Title: Ipo9, Importin-9 in Drosophila melanogaster

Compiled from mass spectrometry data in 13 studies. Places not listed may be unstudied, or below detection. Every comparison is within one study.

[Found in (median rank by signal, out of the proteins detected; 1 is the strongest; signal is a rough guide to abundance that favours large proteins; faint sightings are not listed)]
- S2R+ cells	rank 170 of 4200 (1 study)
- preblastoderm embryo extract	rank 130 of 2500 (1 study)
- testis	rank 700 of 5700 (1 study)
- embryo	rank 770 of 1600 (1 study)
- S2 cells	rank 790 of 1400 (1 study)
- S2 cells (Drosophila melanogaster with Cricket paralysis virus)	rank 790 of 1400 (1 study)
- midgut	rank 1300 of 2400 (1 study)
- whole body	rank 2100 of 4900 (2 studies, 1100 to 3100)
- prepupa	rank 2800 of 6900 (1 study)
- larva	rank 2500 of 5100 (2 studies, 2200 to 2800)
- head	rank 3400 of 5800 (2 studies, 3300 to 3400)

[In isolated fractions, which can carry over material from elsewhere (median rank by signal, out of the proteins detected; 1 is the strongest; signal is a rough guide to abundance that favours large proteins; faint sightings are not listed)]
- S2 cells, lipid droplets	rank 170 of 4100 (1 study)
- L2-4 cells, cytoplasm	rank 540 of 3300 (1 study)
- L2-4 cells, membranes	rank 880 of 3900 (1 study)
- L2-4 cells, soluble nuclear extract	rank 1000 of 3800 (1 study)